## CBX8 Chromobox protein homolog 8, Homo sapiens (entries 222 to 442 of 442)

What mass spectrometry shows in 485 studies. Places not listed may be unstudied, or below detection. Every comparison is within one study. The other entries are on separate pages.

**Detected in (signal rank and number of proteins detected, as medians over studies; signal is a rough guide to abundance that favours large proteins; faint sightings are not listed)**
MCF10A cells | rank 4200 of 7300 (4 studies, 3200 to 4600)
HEK293 Flp-In cells | rank 4600 of 8400 (1 study)
SKOV3-IP1 cells | rank 3900 of 6300 (1 study)
GP2d cells | rank 3900 of 6200 (1 study)
Calu-3 cells (Homo sapiens with Severe acute respiratory syndrome coronavirus 2) | rank 4300 of 7400 (2 studies, 4100 to 4400)
ME-1 cells | rank 3800 of 5800 (1 study)
iPSC-derived neurons | rank 4300 of 7500 (4 studies, 1200 to 4500)
MV4-11 cells | rank 4600 of 8400 (2 studies, 4400 to 4800)
HaCaT cells | rank 4300 of 7500 (4 studies, 2100 to 4800)
MM6 cells | rank 3900 of 5900 (1 study)
breast tumor | rank 4200 of 6700 (1 study)
DAOY cells | rank 4200 of 7000 (1 study)
retinal pigment epithelium | rank 4300 of 7100 (1 study)
OVCAR-3 cells | rank 4700 of 8700 (2 studies, 4600 to 4900)
mammary xenograft tumor (Homo sapiens with Mus musculus) | rank 4600 of 8100 (1 study)
Flp-In 293 cells | rank 4500 of 7700 (1 study)
HaCaT cells (Homo sapiens with Human alphaherpesvirus 1) | rank 3900 of 5800 (1 study)
SEM cells | rank 4700 of 8100 (1 study)
GAMG cells | rank 4400 of 7400 (1 study)
pancreatic tumor | rank 4700 of 8200 (2 studies, 4000 to 5300)
luminal progenitor cells | rank 4000 of 5800 (1 study)
astrocytes (Homo sapiens with Human immunodeficiency virus 1 with Severe acute respiratory syndrome coronavirus 2) | rank 3900 of 5600 (1 study)
NCI-H292 cells | rank 4000 of 6000 (1 study)
tumor | rank 4100 of 6200 (1 study)
pancreatic cancer cells | rank 4100 of 6300 (3 studies, 670 to 4200)
bone marrow mesenchymal stem cells | rank 4400 of 7100 (1 study)
HFFF-TERT fibroblasts (Homo sapiens with human cytomegalovirus) | rank 4000 of 5800 (1 study)
Ramos cells | rank 4300 of 6600 (1 study)
MRC-5 cells (Homo sapiens with Simian adenovirus Y25 with Severe acute respiratory syndrome coronavirus 2) | rank 4100 of 5900 (1 study)
LS1034 cells | rank 4700 of 7900 (1 study)
liver metastasis | rank 4500 of 7000 (1 study)
osteoblasts | rank 4500 of 7100 (1 study)
hTERT RPE-1 cells | rank 4800 of 7800 (2 studies, 4100 to 5500)
melanoma | rank 4700 of 7400 (2 studies, 4200 to 5100)
H460 cells | rank 4400 of 6500 (1 study)
SW1990 cells | rank 4600 of 7000 (1 study)
lung | rank 5400 of 9800 (2 studies, 3500 to 7300)
HFFF-TERT fibroblasts (Homo sapiens with Human betaherpesvirus 5) | rank 4800 of 7800 (1 study)
ovarian tumor | rank 5000 of 8100 (2 studies, 4100 to 5800)
valve interstitial cells | rank 4800 of 7600 (1 study)
VCaP cells | rank 4600 of 7100 (1 study)
OECM-1 cells | rank 4500 of 6700 (1 study)
mesenchymal stem cells | rank 4600 of 6900 (2 studies, 4100 to 5100)
pancreatic islets | rank 4700 of 6900 (1 study)
embryoid bodies | rank 5400 of 9000 (1 study)
patient-derived tumoroids | rank 4600 of 6600 (1 study)
NCI-H1975 cells | rank 5100 of 7900 (1 study)
colon organoids | rank 5000 of 7500 (1 study)
Flp-In T-REx 293 cells | rank 5300 of 8300 (1 study)
trophectoderm-like cells | rank 5500 of 8600 (1 study)
H441 cells | rank 5200 of 7600 (1 study)
iPSC-derived astrocytes (Homo sapiens with JC polyomavirus) | rank 5300 of 7600 (1 study)
foreskin fibroblasts | rank 5800 of 9000 (1 study)
glioblastoma cells | rank 5800 of 8700 (2 studies, 4600 to 7000)
iPSC-derived macrophages | rank 6200 of 9100 (1 study)
colorectal tumor | rank 6800 of 10000 (1 study)

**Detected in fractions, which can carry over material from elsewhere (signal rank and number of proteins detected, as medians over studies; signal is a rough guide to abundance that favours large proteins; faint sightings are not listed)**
Huh7 cells, nucleus | rank 630 of 4200 (1 study)
HEK293F cells, nucleus | rank 970 of 5100 (1 study)
HCT116 cells, nucleus | rank 720 of 2700 (1 study)
HEK293 cells, Sarkosyl-soluble fraction | rank 830 of 3300 (1 study)
RPE1 cells, chromatin | rank 1300 of 4600 (1 study)

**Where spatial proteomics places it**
chromatin | U2OS cells, A549 cells
nucleus | NCI-H1975 cells, NCI-H727 cells, HEK293 cells, iNeurons
nucleus, including nucleolus | HCC827 cells, U251 cells

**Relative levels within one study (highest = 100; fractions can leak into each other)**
autonomic ganglia cancer cell lines 100, bone cancer cell lines 92, endometrium cancer cell lines 54, prostate cancer cell lines 54, down to thyroid cancer cells 21
SK-BR-3 cells 100, LCC2 cells 77, MCF7 cells 68, HCC1569 cells 61, down to HCC1937 cells 45
TT cells 100, COR-L24 cells 63, KYSE-270 cells 47, SU.86.86 cells 19
SK-N-AS cells 100, Jurkat cells 72, HEK293T cells 65, CAL-33 cells 37
HCT116 cells 100, HEK293T cells 72, U2OS cells 66, RPE1 cells 46
HLF cells 100, HLE cells 96, Huh7 cells 96, Hep3B cells 88, down to SNU-387 cells 45
BLM cells 100, MCF7 cells 98, NCI-H2030 cells 94, Jurkat cells 93, down to NCI-H1975 cells 43
HLF cells 100, Huh7 cells 97, HLE cells 96, Hep3B cells 88, down to SNU-387 cells 45
GIN8 cells 100, GIN31 cells 71, GIN28 cells 52, astrocytes 35
OVSAHO cells 100, A2780 cells 98, IGROV1 cells 90, JHOC-5 cells 86, down to SK-OV-3 cells 36
fractions of neural stem cells: nucleus 100, whole 26, cytosol 9
K562 cells 100, NOMO-1 cells 74, MOLM-16 cells 41

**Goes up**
22Rv1 prostate cancer cells vs benign RWPE-1 cells, both in MEM — human 22Rv1 prostate cancer cells vs human RWPE-1 benign prostate epithelial cells — 2.8x (n=3)
PTGES3 CRISPRi knockdown vs control sgRNA — human 22Rv1 prostate cancer cells expressing CRISPRi — 2.7x (n=3)
adrenocortical tumour vs normal adrenal tissue — adrenal gland tissue from children — 1.9x (n=32)
triple-negative breast tumor vs matched adjacent non-tumor tissue — surgically resected breast tissue from patients with triple-negative breast cancer — 2.3x (n=9)
day 25 vs day 0 of differentiation — human cerebral organoids derived from stem cells — 2x (n=4)
day 43 vs day 0 of differentiation — human cerebral organoids derived from stem cells — 2x (n=4)
day 70 vs day 0 of differentiation — human cerebral organoids derived from stem cells — 2.1x (n=4)
day 120 vs day 0 of differentiation — human cerebral organoids derived from stem cells — 2x (n=4)
cortical organoids (IDMA medium) vs undifferentiated iPSCs — 10-week cortical organoids differentiated from human induced pluripotent stem cells vs human induced pluripotent stem cells (UCLiOO017-A-1 line) — quantified only in IDMA organoid (n=3)
cortical organoids (BrainPhys medium) vs undifferentiated iPSCs — 10-week cortical organoids differentiated from human induced pluripotent stem cells vs human induced pluripotent stem cells (UCLiOO017-A-1 line) — quantified only in BrainPhys organoid (n=3)
embryoid bodies vs iPSCs — embryoid bodies differentiated from human hi12 iPSCs vs human hi12 induced pluripotent stem cells — 6.7x (n=3)
embryoid body differentiation vs undifferentiated stem cells — embryoid bodies differentiated from human H9 embryonic stem cells vs human H9 embryonic stem cells — 3x (n=3)
embryoid body differentiation vs undifferentiated stem cells — embryoid bodies differentiated from human HS980 embryonic stem cells vs human HS980 embryonic stem cells — 1.9x (n=3)
STIL vs FOXJ1-negative epithelium — laser-microdissected epithelial cells from human fallopian tube lesions and high-grade serous carcinoma — 1.6x (n=8)
invasive carcinoma vs FOXJ1-negative epithelium — laser-microdissected epithelial cells from human fallopian tube lesions and high-grade serous carcinoma — 1.8x (n=6)
SBDS siRNA vs AllStars control siRNA, 2 days — human foreskin fibroblast line hFF — 1.4x (n=3)
5 µM FRB44 vs untreated — patient-derived GNS166 glioma stem cells cultured as adherent neural stem cell cultures — 2.2x (n=4)
5 µM FRB56 vs untreated — patient-derived GNS166 glioma stem cells cultured as adherent neural stem cell cultures — 2.4x (n=4)
chronic heat stress 39 °C for 1 day vs 37 °C, wild type — human HEK293T cells — 1.7x (n=3)
chronic heat stress 39 °C for 4 days vs 37 °C, wild type — human HEK293T cells — 1.6x (n=3)
chronic heat stress 39 °C for 1 day vs 37 °C, Hsp90α knockout — human HEK293T cells — 1.6x (n=3)
chronic heat stress 39 °C for 1 day vs 37 °C, Hsp90β knockout — human HEK293T cells — 1.5x (n=3)
Ngn2-induced neurons (18 days) vs hiPSCs — human hiPSC-derived Ngn2-induced neurons vs human hiPSCs — 16x (n=2)
day 1 vs day 0 of neuronal differentiation — H9 human embryonic stem cells differentiating into induced neurons by NGN2 induction — 1.6x (n=2)
day 2 vs day 0 of neuronal differentiation — H9 human embryonic stem cells differentiating into induced neurons by NGN2 induction — 2.5x (n=2)
day 4 vs day 0 of neuronal differentiation — H9 human embryonic stem cells differentiating into induced neurons by NGN2 induction — 3.4x (n=2)
day 6 vs day 0 of neuronal differentiation — H9 human embryonic stem cells differentiating into induced neurons by NGN2 induction — 4x (n=2); this study has 3 more such comparisons
day 7 of neuronal induction vs undifferentiated iPSCs — human iPSC-derived cells carrying doxycycline-inducible NGN2, cultured feeder-free — 10x (n=3)
day 14 of neuronal induction vs undifferentiated iPSCs — human iPSC-derived cells carrying doxycycline-inducible NGN2, cultured feeder-free — 9.1x (n=3)
day 17 of differentiation vs day 0 — human induced pluripotent stem cells differentiated into keratinocytes in culture — 4.3x (n=5)
day 3 of neuronal differentiation vs undifferentiated iPSCs — human KOLF2.1J iPSCs differentiated into neurons in culture — 3.5x (n=5)
day 7 of neuronal differentiation vs undifferentiated iPSCs — human KOLF2.1J iPSCs differentiated into neurons in culture — 9.9x (n=5)
day 10 of neuronal differentiation vs undifferentiated iPSCs — human KOLF2.1J iPSCs differentiated into neurons in culture — 9.8x (n=5)
day 14 of neuronal differentiation vs undifferentiated iPSCs — human KOLF2.1J iPSCs differentiated into neurons in culture — 8x (n=5); this study has 2 more such comparisons
day 5 vs day 0 of doxycycline-induced NGN3 differentiation — human NGN3-inducible iPSC-derived neurons (NGN3m line) differentiated in culture — quantified only in Day 5 (n=3)
day 5 vs day 3 of doxycycline-induced NGN3 differentiation — human NGN3-inducible iPSC-derived neurons (NGN3m line) differentiated in culture — 2.2x (n=3)
day 4 of differentiation vs day 0 iPSCs — human Ff-I01 iPSCs differentiated into hepatocyte-like cells in 2D culture — 4.4x (n=2)
day 7 of differentiation vs day 0 iPSCs — human Ff-I01 iPSCs differentiated into hepatocyte-like cells in 2D culture — 10x (n=3)
day 9 of differentiation vs day 0 iPSCs — human Ff-I01 iPSCs differentiated into hepatocyte-like cells in 2D culture — 7.7x (n=3)
day 11 of differentiation vs day 0 iPSCs — human Ff-I01 iPSCs differentiated into hepatocyte-like cells in 2D culture — 7.2x (n=3); this study has 3 more such comparisons
PMA vs untreated, in SNORD98-inactivated cells — human K562 cells with SNORD98 gene inactivated — 1.6x (n=4)
LNCaP prostate cancer cells vs benign RWPE-1 cells, both in MEM — human LNCaP prostate cancer cells vs human RWPE-1 benign prostate epithelial cells — 2.4x (n=3)
day 15 of differentiation vs day 0, wild type — human LUHMES cells differentiated towards neurons in culture — 2x (n=3)
large cell neuroendocrine carcinoma vs adenocarcinoma — early-stage non-small cell lung cancer tumours — 1.4x (n=10)
5 uM brequinar (7 days) vs DMSO — human PaTu-8902 pancreatic cancer cells — 1.4x (n=3)
5 uM brequinar (24 h) vs DMSO — human PaTu-8988T pancreatic cancer cells — 1.6x (n=3)
PC3 prostate cancer cells vs benign RWPE-1 cells, both in MEM — human PC3 prostate cancer cells vs human RWPE-1 benign prostate epithelial cells — 2.3x (n=3)
SW620 vs SW480 cells — human SW620 colorectal adenocarcinoma cells vs human SW480 colorectal adenocarcinoma cells — 1.4x (n=3)
DON vs untreated — human U1 promonocytic cells latently infected with HIV-1 — 1.4x (n=3)
DON vs untreated — human U937 promonocytic cells — 1.7x (n=3)
DON plus prostratin vs untreated — human U937 promonocytic cells — 1.7x (n=3)

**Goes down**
bleomycin (60 ug/mL, 72 h) vs DMSO control — human A549 lung adenocarcinoma cells — 1.5x (n=5)
osteogenic induction for 14 days vs growth medium (day 0), mock control cells — human ASC/TERT1 adipose-derived mesenchymal stem cells carrying an empty vector — 2.4x (n=3)
osteogenic induction for 14 days vs growth medium (day 0), control shRNA cells — human ASC/TERT1 adipose-derived mesenchymal stem cells carrying a control shRNA vector — 1.7x (n=3)
EBV infection (2 days) vs uninfected — primary B cells isolated from human peripheral blood and cultured — 1.6x (n=3)
EBV infection (4 days) vs uninfected — primary B cells isolated from human peripheral blood and cultured — 1.5x (n=3)
doxycycline-induced EWSR1-FLI1 knockdown vs untreated — human EW-7 Ewing sarcoma cells with doxycycline-inducible EWSR1-FLI1 shRNA — 1.6x (n=3)
TGFB1 (10 ng/mL, 48 h) vs untreated — human HCCLM3 hepatocellular carcinoma cells — 2x (n=3)
MG132 vs DMSO in complete medium — human HEK293T cells — 1.7x (n=4)
MG132 vs DMSO in cysteine-free medium — human HEK293T cells — 1.5x (n=4)
15 h (M/early G1) vs 0 h after release from palbociclib arrest — human hTERT-RPE-1 cells synchronised with palbociclib — 1.3x (n=2)
chronic BRAF-inhibitor resistant vs parental, both DMSO-treated — human K029A melanoma cells — 1.7x (n=3)
heat shock (0 h recovery) vs mock shock — NP-40-soluble proteins of human K562 cells — 1.4x (n=3)
imatinib-resistant ImR vs parental K562, both drug-free — human K562 chronic myeloid leukemia cells and their imatinib-resistant derivative ImR — 1.4x (n=4)
MALAT1 knockdown vs negative control — human LM3 hepatocellular carcinoma cells — 1.6x (n=3)
10 nM R1881 vs ethanol vehicle — human LNCaP cells grown in charcoal-stripped serum medium — 1.5x (n=3)
palbociclib (7 days) vs DMSO, in serum-containing medium — human MDA-MB-231 breast cancer cells — 1.6x (n=2)
palbociclib (7 days) vs DMSO, serum-free medium for the last 24 h — human MDA-MB-231 breast cancer cells — 1.5x (n=3)
day 59 duct-like organoids vs day 13 pancreatic progenitors — pancreatic cells differentiated in vitro from human embryonic stem cell line HUES8 — 1.4x (n=3)
10 µM TBBPA vs DMSO (8 days) — in vitro differentiated human SGBS adipocytes — 2.2x (n=4)
PMA-differentiated M0 macrophages vs undifferentiated THP-1 monocytes — PMA-differentiated human THP-1 macrophages vs human THP-1 cells — 2.2x (n=3)
Nutlin-3a (24 h) vs DMSO, in RFX7 knock-out cells — human U2OS osteosarcoma cells — 1.5x (n=10)
reconditioning with whole blood vs decellularized — tissue-engineered human veins — 1.5x (n=15)
etoposide-resistant WERI-ETOR vs parental WERI-RB1 — human WERI-RB1 retinoblastoma cells — 2.2x (n=5)

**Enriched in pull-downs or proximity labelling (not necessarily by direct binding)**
CBX2 pull-down vs parental control — nuclear extract pull-downs from human diffuse midline glioma cells — 4.1x (n=3)
SpCas9-Flag pull-down vs negative control pull-down — anti-FLAG pull-downs from human DU145 cells — 4x (n=3)
RING1B pull-down vs IgG control, cycling cells — anti-RING1B pull-downs from human fibroblasts vs anti-IgG pull-downs from human fibroblasts — quantified only in Cycling RING1B (n=3)
RING1B pull-down vs IgG control, quiescent cells — anti-RING1B pull-downs from human fibroblasts vs anti-IgG pull-downs from human fibroblasts — quantified only in Quiescent RING1B (n=3)
EHMT2-BirA*Flag pull-down vs BirA*Flag alone — streptavidin pull-downs from human HEK293 cells — quantified only in EHMT2 BioID (n=3)
BirA*Flag-tLT330 pull-down vs BirA*Flag alone — streptavidin pull-downs from human HEK293 cells — 3.4x (n=3)
anti-CCT3 IP vs mock IgG IP, nuclear fraction — pull-downs from the nuclear fraction of DSP-crosslinked human HEK293-F cells — quantified only in nucleus CCT3 (n=4)
GlcNAz labeling vs no GlcNAz — GlcNAz click-chemistry pull-downs from human HEK293T cells — 4.5x (n=3)
BmTyr with Cu labeling vs untransfected — human HEK293T cells, nucleus proximity-labeling samples — quantified only in BmTyr Cu (n=3)
MYB ChIP vs IgG ChIP, both dTAG-treated — ChIP pull-downs of crosslinked chromatin from human Jurkat cells — 3.2x (n=4)
GFP-USP7 pull-down vs GFP alone — anti-GFP pull-downs from human K562 cells — quantified only in GFP-USP7 (n=3)
DPPA4 pull-down in wild-type vs DPPA2+4 double-knockout clones — RIME chromatin immunoprecipitations from human NCI-H661 lung cancer cells — quantified only in WT DPPA4 IP (n=4)
EZH2 ProtA-TurboID vs IgG control, after DMSO — human NCI-H69 small cell lung cancer cells — 2.9x (n=3)
HA-NPHP4 S862N pull-down vs HA-GFP alone — anti-HA pull-downs from human SK-N-BE2 neuroblastoma cells expressing HA-tagged proteins — 3.6x (n=4)
TurboID-TAp53β pull-down vs TurboID alone — streptavidin pull-downs from human U2OS Flp-In T-REx cells expressing TurboID fusions, induced with tetracycline for 24 h — 2.8x (n=3)
TurboID-Δ133p53α pull-down vs TurboID alone — streptavidin pull-downs from human U2OS Flp-In T-REx cells expressing TurboID fusions, induced with tetracycline for 24 h — 3.4x (n=3)
TurboID-Δ133p53β pull-down vs TurboID alone — streptavidin pull-downs from human U2OS Flp-In T-REx cells expressing TurboID fusions, induced with tetracycline for 24 h — 2.4x (n=3)
SUMO2/3 pull-down vs IgG control pull-down, vehicle-treated — RIME chromatin pull-downs from human VCaP cells — quantified only in SUMO DMSO vehicle (n=3)

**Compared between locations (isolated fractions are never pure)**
nucleus vs cytosol, resting cells — Homo sapiens CD4+ T cells — 26x higher (n=3)
nuclear fraction vs cytoplasmic fraction — Homo sapiens HEK293F cells — quantified only in nucleus input (n=4)
HepG2 cells vs PH5CH hepatocytes — Homo sapiens — 1.5x higher (n=3)
HLE cells vs PH5CH hepatocytes — Homo sapiens — 1.7x higher (n=3)
KURAMOCHI vs OVSAHO cells — Homo sapiens — 1.9x lower (n=6)
nucleus vs whole cell input — human neural stem cells — 3.6x higher (n=4)
nucleus vs cytosol — human neural stem cells — 11x higher (n=4)
hSYN1::dTomato+ neurons vs SOX2::EGFP+ progenitors at day 40 — Homo sapiens — 1.6x higher (n=3)
hSYN1::dTomato+ neurons vs SOX2::EGFP+ progenitors at day 60 — Homo sapiens — 1.4x higher (n=3)
hSYN1::dTomato+ neurons vs SOX2::EGFP+ progenitors at day 90 — Homo sapiens — 1.5x higher (n=3)
hSYN1::dTomato+ neurons vs SOX2::EGFP+ progenitors at day 120 — Homo sapiens — 1.6x higher (n=3)
RKO cells vs iPSCs — Homo sapiens — 5.9x higher (n=3)

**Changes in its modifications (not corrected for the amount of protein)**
S110 phosphorylation (Q9HC52): Salmonella infection (30 min) vs uninfected — human HCT116 cells — 1.8x lower (n=3)
S110 phosphorylation (Q9HC52): Salmonella infection (2 h) vs uninfected — human HCT116 cells — 1.8x lower (n=3)
S130 phosphorylation (Q9HC52): HBSS starvation (1 h) vs fed DMEM — human A549 cells — 1.8x lower (n=6)
S190 phosphorylation (Q9HC52): DYRK1B-SFB overexpression (doxycycline, 36 h) vs DYRK1B control line — human RPE1 epithelial cells — 1.6x lower (n=2)
S190 phosphorylation (Q9HC52): 4 days vs 0 min of differentiation — human pluripotent stem cells differentiating into cerebral organoids — 3.7x higher (n=4)
S190 phosphorylation (Q9HC52): 8 days vs 0 min of differentiation — human pluripotent stem cells differentiating into cerebral organoids — 5.2x higher (n=4)
S191 phosphorylation (Q9HC52): okadaic acid vs untreated — human retinal pigment epithelial cells — 1.6x lower (n=3)
S191 phosphorylation (Q9HC52): 4 days vs 0 min of differentiation — human pluripotent stem cells differentiating into cerebral organoids — 3.9x higher (n=4)
S191 phosphorylation (Q9HC52): 8 days vs 0 min of differentiation — human pluripotent stem cells differentiating into cerebral organoids — 6x higher (n=4)
S191 phosphorylation (Q9HC52): LB-100 (4 µM, 12 h) vs untreated — human SW-480 colorectal adenocarcinoma cells — 2x lower (n=4)
S256 phosphorylation (Q9HC52): 10% serum (10 min) vs untreated — human BT-474 cells — 3x higher (n=4)
S256 phosphorylation (Q9HC52): 10% serum (10 min) vs untreated — human cardiac myocytes (HCM) in culture — 1.8x higher (n=4)
S256 phosphorylation (Q9HC52): 10% serum (10 min) vs untreated — human DLD-1 cells — 4.3x higher (n=4)
S256 phosphorylation (Q9HC52): 10% serum (10 min) vs untreated — human HaCaT cells — 6.6x higher (n=4)
S256 phosphorylation (Q9HC52): Salmonella infection (30 min) vs uninfected — human HCT116 cells — 3.2x higher (n=3)
S256 phosphorylation (Q9HC52): Salmonella infection (2 h) vs uninfected — human HCT116 cells — 1.9x higher (n=3)
S256 phosphorylation (Q9HC52): Salmonella infection for 2 h vs 30 min — human HCT116 cells — 1.7x lower (n=3)
S256 phosphorylation (Q9HC52): 10% serum (10 min) vs untreated — human HepG2 cells — 1.5x higher (n=4)
S256 phosphorylation (Q9HC52): activation for 6 h vs unstimulated — human Jurkat T cells — 2x lower (n=3)
S256 phosphorylation (Q9HC52): activation for 18 h vs unstimulated — human Jurkat T cells — 3.1x lower (n=3)
S256 phosphorylation (Q9HC52): 10% serum (10 min) vs untreated — human ML-1 cells — 3.6x higher (n=4)
S256 phosphorylation (Q9HC52): cisplatin for 24 h vs untreated, V5 control cells — human OVCAR5 ovarian cancer cells — 3.2x higher (n=4)
S256 phosphorylation (Q9HC52): vvDD-IL2 vaccinia virus infection vs mock — human PANC-1 pancreatic carcinoma cells — 1.9x higher (n=4)
S256 phosphorylation (Q9HC52): okadaic acid vs untreated — human retinal pigment epithelial cells — 2.4x higher (n=3)
S256 phosphorylation (Q9HC52): DYRK1B-SFB overexpression (doxycycline, 36 h) vs DYRK1B control line — human RPE1 epithelial cells — 1.4x higher (n=2)
S256 phosphorylation (Q9HC52): DYRK1A(WT)-SFB overexpression vs parental — human RPE-1 retinal pigment epithelial cells — 3.5x lower (n=4)
S256 phosphorylation (Q9HC52): kinase-dead DYRK1A(K188R)-SFB vs wild-type DYRK1A-SFB overexpression — human RPE-1 retinal pigment epithelial cells — 2.3x higher (n=4)
S265 phosphorylation (Q9HC52): HBSS starvation (1 h) vs fed DMEM — human A549 cells — 1.6x lower (n=6)
S265 phosphorylation (Q9HC52): 10% serum (10 min) vs untreated — human cardiac myocytes (HCM) in culture — 4x higher (n=4)
S265 phosphorylation (Q9HC52): cisplatin for 24 h vs untreated, V5 control cells — human OVCAR5 ovarian cancer cells — 2.2x higher (n=4)
S311 phosphorylation (Q9HC52): hypoxia and glucose deprivation vs normoxia and glucose-replete — human 5637 bladder cancer cells — 2.2x lower (n=3)
S311 phosphorylation (Q9HC52): DYRK1A(WT)-SFB overexpression vs parental — human RPE-1 retinal pigment epithelial cells — 1.7x lower (n=4)
S311 phosphorylation (Q9HC52): kinase-dead DYRK1A(K188R)-SFB vs wild-type DYRK1A-SFB overexpression — human RPE-1 retinal pigment epithelial cells — 1.3x higher (n=4)
S311 phosphorylation (Q9HC52): thapsigargin (1 h) vs DMSO control — human U2OS cells — 4.9x lower (n=4)
S311 phosphorylation (Q9HC52): thapsigargin with PERK inhibitor (2 h) vs thapsigargin alone (1 h) — human U2OS cells — 5.5x higher (n=4)
S332 phosphorylation (Q9HC52): HBSS starvation (1 h) vs fed DMEM — human A549 cells — 2.2x lower (n=6)
S332 phosphorylation (Q9HC52): 10% serum (10 min) vs untreated — human HaCaT cells — 2.9x higher (n=4)
S332 phosphorylation (Q9HC52): 10% serum (10 min) vs untreated — human ML-1 cells — 2.8x higher (n=4)
S332 phosphorylation (Q9HC52): LB-100 (4 µM, 12 h) vs untreated — human SW-480 colorectal adenocarcinoma cells — 4.2x higher (n=4)
S352 phosphorylation (Q9HC52): vvDD-IL2 vaccinia virus infection vs mock — human PANC-1 pancreatic carcinoma cells — 1.3x higher (n=4)
T234 phosphorylation (Q9HC52): 30 min anti-IgM stimulation vs unstimulated, both with DMSO solvent — human BL-2 Burkitt lymphoma cells — 3.8x lower (n=2)